## Homo sapiens TSKU, Tsukushi

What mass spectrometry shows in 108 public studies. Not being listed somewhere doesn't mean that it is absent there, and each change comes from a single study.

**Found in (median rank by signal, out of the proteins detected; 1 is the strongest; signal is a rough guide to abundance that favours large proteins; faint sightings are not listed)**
• 2-cell embryo; no. 550 of 6100 (1 study)
• germinal vesicle oocytes; no. 630 of 6000 (1 study)
• lens capsule; no. 220 of 680 (2 studies)
• blood plasma; no. 580 of 960 (4 studies, 450 to 750)
• aqueous humor; no. 780 of 1500 (2 studies, 570 to 980)
• hepatocyte spheroids; no. 1200 of 3200 (3 studies, 910 to 1400)
• amniotic fluid; no. 900 of 1800 (1 study)
• blastocyst; no. 1800 of 5800 (1 study)
• meninges; no. 1400 of 3100 (1 study)
• aortic valve; no. 1700 of 3800 (1 study)
• SK-N-BE(2) cells; no. 2400 of 7600 (1 study)
• liver spheroids; no. 1700 of 3600 (2 studies, 910 to 2500)
• anterior lens capsule; no. 2300 of 5500 (1 study)
• IMR-90 cells; no. 3400 of 7500 (1 study)
• intestinal organoid monolayers (Homo sapiens with microbial community); no. 3200 of 6300 (1 study)
• iPSC-derived macrophages; no. 4000 of 9100 (1 study)
• intestinal organoid monolayers; no. 3300 of 6300 (1 study)
• hESC-derived organoids; no. 3500 of 7200 (1 study)
• HepG2 cells; no. 3700 of 7700 (6 studies, 1400 to 5600)
• A549-ACE2 cells; no. 3300 of 5700 (1 study)
• A549-ACE2 cells (Homo sapiens with Severe acute respiratory syndrome-related coronavirus); no. 3300 of 5700 (1 study)
• A549-ACE2 cells (Homo sapiens with Severe acute respiratory syndrome coronavirus 2); no. 3500 of 5700 (1 study)
• cholangiocytes; no. 4100 of 7500 (1 study)
• induced hepatocytes; no. 3700 of 5900 (1 study)
• cerebral organoids; no. 4300 of 7800 (1 study)
• Huh7 cells; no. 4700 of 9000 (4 studies, 4500 to 6300)
• H4 cells; no. 3600 of 5100 (1 study)
• bronchial epithelial cells; no. 3800 of 5500 (1 study)
• SCaBER cells; no. 3800 of 5400 (1 study)
• proximal tubular epithelial cells; no. 4100 of 6400 (1 study)
• cultured adipocytes; no. 4000 of 6000 (1 study)
• jejunal enteroids; no. 4200 of 6700 (1 study)
• A549 cells; no. 4500 of 7500 (7 studies, 1100 to 6000)
• A549 cells (Homo sapiens with Simian adenovirus Y25 with Severe acute respiratory syndrome coronavirus 2); no. 4200 of 6400 (1 study)
• articular chondrocytes; no. 4500 of 7200 (1 study)
• induced pluripotent stem cells; no. 5000 of 8800 (2 studies, 4700 to 5400)
• MDA-MB-468 cells; no. 5600 of 11000 (1 study)
• mesenchymal stem cells; no. 4300 of 6300 (1 study)
• H441 cells; no. 4800 of 7600 (1 study)
• blood outgrowth endothelial cells; no. 5100 of 8300 (1 study)
• microglia; no. 4800 of 7200 (1 study)
• liver endothelial cells; no. 5200 of 8400 (1 study)
• OV231 cells; no. 4800 of 7200 (1 study)
• D283 Med cells; no. 5600 of 9600 (1 study)
• Jurkat cells; no. 5100 of 7500 (1 study)
• MCF-7 cells; no. 5200 of 7700 (2 studies, 4900 to 5500)
• BT-20 cells; no. 5300 of 8100 (1 study)
• brain endothelial cells; no. 5500 of 8500 (1 study)
• kidney endothelial cells; no. 5500 of 8500 (1 study)
• SW480 cells; no. 5700 of 8800 (2 studies, 5100 to 6200)
• HMC3 cells; no. 5400 of 8100 (2 studies, 5200 to 5600)
• HUVEC; no. 5600 of 8500 (1 study)
• NCI-H660 cells; no. 5900 of 9500 (1 study)
• lung endothelial cells; no. 5600 of 8500 (1 study)
• lung; no. 6000 of 8800 (1 study)
• PSN1 cells; no. 6100 of 8900 (1 study)
• iPSC-derived cardiomyocytes; no. 7000 of 11000 (1 study)
• SK-MEL-28 cells; no. 7100 of 11000 (1 study)

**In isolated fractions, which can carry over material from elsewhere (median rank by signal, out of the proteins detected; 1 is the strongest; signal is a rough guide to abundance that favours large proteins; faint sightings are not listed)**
• A549 cells, culture medium; no. 260 of 2900 (2 studies, 240 to 280)
• amniotic fluid, extracellular vesicles; no. 340 of 3400 (3 studies, 260 to 460)
• MIHA cells, extracellular vesicles; no. 380 of 1800 (1 study)
• COLO 205 cells, extracellular vesicles; no. 560 of 2100 (1 study)
• blood plasma, depleted of abundant proteins; no. 650 of 2200 (3 studies, 290 to 800)
• LNCaP cells, extracellular vesicles; no. 1100 of 3800 (1 study)

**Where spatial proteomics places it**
• golgi apparatus (UniProt gives secreted); HEK293 cells, SGBS adipocytes
• Golgi apparatus (UniProt gives secreted); U2OS cells
• Golgi apparatus, including endosome and lysosome (UniProt gives secreted); HCC827 cells

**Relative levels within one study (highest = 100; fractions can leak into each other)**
• biliary tract cancer cell lines 100, kidney cancer cell lines 72, upper aerodigestive tract cancer cell lines 58, liver cancer cell lines 54, down to haematopoietic and lymphoid cancer cell lines 20
• BT-20 cells 100, SUM149PT cells 77, HCC38 cells 75, MCF7 cells 71, down to T47D cells 48
• KARPAS-45 cells 100, 697 cells 61, NALM-6 cells 60, ALL-PO cells 53, down to HPB-ALL cells 8
• NCI-H1437 cells culture medium 100, NCI-H1975 cells culture medium 29, NCI-H23 cells culture medium 3
• fractions of MDA-MB-231 cells: small extracellular vesicles 100, large extracellular vesicles 30, motile vesicles 22, blebbisomes 11

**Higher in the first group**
• osteogenic induction for 14 days vs growth medium (day 0), mock control cells — human ASC/TERT1 adipose-derived mesenchymal stem cells carrying an empty vector — 23x (n=3)
• HIV-1 and SARS-CoV-2 co-infection vs mock — primary human brain astrocytes cultured from healthy cortical tissue — 1.3x (n=3)
• acute-phase COVID-19 vs recovery phase — blood plasma proteins enriched on silica beads from COVID-19 patients — 5.2x (n=16)
• third trimester vs first trimester, unassisted conception — blood plasma of women with a live birth after infertility — 2.7x (n=4)
• CHIR99021 vs untreated — concentrated conditioned medium of human bone marrow-derived multipotent stromal cells cultured in serum-free medium — 3.1x (n=4)
• CHIR99021 plus IFN-gamma vs untreated — concentrated conditioned medium of human bone marrow-derived multipotent stromal cells cultured in serum-free medium — 2.9x (n=4)
• CHIR99021 plus IFN-gamma vs IFN-gamma alone — concentrated conditioned medium of human bone marrow-derived multipotent stromal cells cultured in serum-free medium — 1.9x (n=4)
• two weeks vs one week in culture, untreated — 3D spheroids of primary human hepatocytes — 2.1x (n=3)
• serum-free substitute vs fetal bovine serum at seeding, 1 week culture — 3D spheroids of primary human hepatocytes — 2x (n=4)
• serum-free substitute vs fetal bovine serum at seeding, 2 weeks culture — 3D spheroids of primary human hepatocytes — 2.7x (n=4)
• serum-free substitute vs fetal bovine serum at seeding, 3 weeks culture — 3D spheroids of primary human hepatocytes — 2.6x (n=4)
• Torin2 (24 h) vs DMSO — human HMC3 microglial cells — 2.1x (n=3)
• replicative senescence vs proliferative cells — human IMR90 lung fibroblasts — 1.5x (n=4)
• induced hepatocytes vs iPSCs, both control — induced hepatocytes differentiated from human iPSCs in culture vs human induced pluripotent stem cells — 2x (n=5)
• iPSC 201B7 vs parental dermal fibroblasts — human induced pluripotent stem cells 201B7 vs human dermal fibroblasts HDF1388 in culture — 2.3x (n=3)
• day 4 of differentiation vs day 0 iPSCs — human Ff-I01 iPSCs differentiated into hepatocyte-like cells in 2D culture — 3x (n=2)
• day 7 of differentiation vs day 0 iPSCs — human Ff-I01 iPSCs differentiated into hepatocyte-like cells in 2D culture — 7.1x (n=3)
• day 9 of differentiation vs day 0 iPSCs — human Ff-I01 iPSCs differentiated into hepatocyte-like cells in 2D culture — 6.3x (n=3)
• day 11 of differentiation vs day 0 iPSCs — human Ff-I01 iPSCs differentiated into hepatocyte-like cells in 2D culture — 5.9x (n=3); this study has 3 more such comparisons
• basal-out suspension culture vs Matrigel culture, both in differentiation medium for 6 days — human jejunal enteroids derived from adult stem cells — 3.9x (n=4)
• apical-out suspension culture vs Matrigel culture, both in differentiation medium for 6 days — human jejunal enteroids derived from adult stem cells — 23x (n=4)
• 10 nM R1881 vs ethanol vehicle — human LNCaP cells grown in charcoal-stripped serum medium — 2.8x (n=3)
• MMP15 siRNA vs control siRNA — conditioned medium of human MIA PaCa-2 cells — 1.7x (n=3)
• day 18 vs day 0 of neuronal induction, 2D culture — human ReNcell neural stem cells differentiated into neurons — 1.5x (n=2)
• 10 µM TBBPS vs DMSO (4 days) — in vitro differentiated human SGBS adipocytes — 1.6x (n=4)
• 10 µM TBBPS vs DMSO (8 days) — in vitro differentiated human SGBS adipocytes — 1.8x (n=4)
• 10 µM TCBPS vs DMSO (8 days) — in vitro differentiated human SGBS adipocytes — 1.7x (n=4)
• hypoxia vs normoxia, both at pH 6.4 — human SW1222 colorectal cancer cells — 2.6x (n=3)
• acidic pH 6.4 vs pH 7.4, both in hypoxia — human SW1222 colorectal cancer cells — 3x (n=3)
• TBXT-inhibiting DARPin D4 vs control DARPin E3_5, both with non-targeting sgRNA — human UM-Chor1 chordoma cells expressing Cas9 — 1.5x (n=3)

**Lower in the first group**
• adrenocortical tumour vs normal adrenal tissue — adrenal gland tissue from children — 1.8x (n=32)
• SARS-CoV-2 infection (24 h) vs mock — human Calu-3 cells — 1.3x (n=3)
• 3D bioreactor vs 2D plate culture, exomeres — conditioned medium of human DiFi colorectal cancer cells — quantified only in Exomere 2D (n=3)
• embryoid body differentiation vs undifferentiated stem cells — embryoid bodies differentiated from human HS980 embryonic stem cells vs human HS980 embryonic stem cells — 1.4x (n=3)
• auxin-induced UPF1 depletion (18 h) vs DMSO — human HCT116 cells with auxin-inducible degron-tagged UPF1 — 1.7x (n=5)
• 5 µM tebufenpyrad (24 h) vs DMSO solvent control — culture medium of differentiated human HepaRG cells — 1.6x (n=3)
• 10 µM tebufenpyrad (24 h) vs DMSO solvent control — culture medium of differentiated human HepaRG cells — 4.2x (n=3)
• 10 µM tebufenpyrad vs DMSO solvent control, 4 h — culture medium of differentiated human HepaRG cells — 1.9x (n=3)
• 10 µM tebufenpyrad vs DMSO solvent control, 24 h — culture medium of differentiated human HepaRG cells — 3.1x (n=3)
• Ngn2-induced neurons (18 days) vs hiPSCs — human hiPSC-derived Ngn2-induced neurons vs human hiPSCs — 4.1x (n=2)
• passage 0 vs day 17 of differentiation — human induced pluripotent stem cells differentiated into keratinocytes in culture — 1.7x (n=5)
• day 14 of neuronal differentiation vs undifferentiated iPSCs — human KOLF2.1J iPSCs differentiated into neurons in culture — 1.9x (n=5)
• day 21 of neuronal differentiation vs undifferentiated iPSCs — human KOLF2.1J iPSCs differentiated into neurons in culture — 2x (n=5)
• day 28 of neuronal differentiation vs undifferentiated iPSCs — human KOLF2.1J iPSCs differentiated into neurons in culture — 180x (n=5)
• tamoxifen-resistant (TAMR) vs parental, both serum-starved and unstimulated — human MCF7 breast cancer cells — quantified only in parental 0 min (n=3)
• day 3 vs day 0 of neuronal induction, 2D culture — human ReNcell neural stem cells differentiated into neurons — 1.5x (n=2)
• 12 h after enzymatic dissociation vs undissociated monolayer — human induced pluripotent stem cell-derived retinal pigment epithelium monolayers — 1.9x (n=3)
• 48 h after enzymatic dissociation vs undissociated monolayer — human induced pluripotent stem cell-derived retinal pigment epithelium monolayers — 1.7x (n=3)
• 10 µM TCBPA vs DMSO (4 days) — in vitro differentiated human SGBS adipocytes — 1.9x (n=4)
• 10 µM TBBPA vs DMSO (8 days) — in vitro differentiated human SGBS adipocytes — 1.5x (n=4)

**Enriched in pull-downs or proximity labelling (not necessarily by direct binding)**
• HA-SARS-CoV-2 ORF3 pull-down vs control pull-down — anti-HA pull-downs from human A549 cells expressing HA-tagged viral proteins — 26x (n=4)
• HA-SARS-CoV-2 ORF8 pull-down vs control pull-down — anti-HA pull-downs from human A549 cells expressing HA-tagged viral proteins — 12x (n=4)
• HA-SARS-CoV ORF3a pull-down vs control pull-down — anti-HA pull-downs from human A549 cells expressing HA-tagged viral proteins — 11x (n=4)
• HA-SARS-CoV ORF8 pull-down vs control pull-down — anti-HA pull-downs from human A549 cells expressing HA-tagged viral proteins — 6.4x (n=4)

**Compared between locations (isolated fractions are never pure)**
• late vs early endosomes, infected without amphotericin B — Homo sapiens A549 cells — 1.8x lower (n=3)
• exomeres vs extracellular vesicle pellet, 2D culture — conditioned medium of human DiFi colorectal cancer cells — 2.6x lower (n=3)
• supermeres vs extracellular vesicle pellet, 2D culture — conditioned medium of human DiFi colorectal cancer cells — 5.1x lower (n=3)
• HepG2 cells vs PH5CH hepatocytes — Homo sapiens — quantified only in HepG2 (n=3)
• MoVes vs small EVs — extracellular vesicles from human MDA-MB-231 breast cancer cells — 4.4x lower (n=3)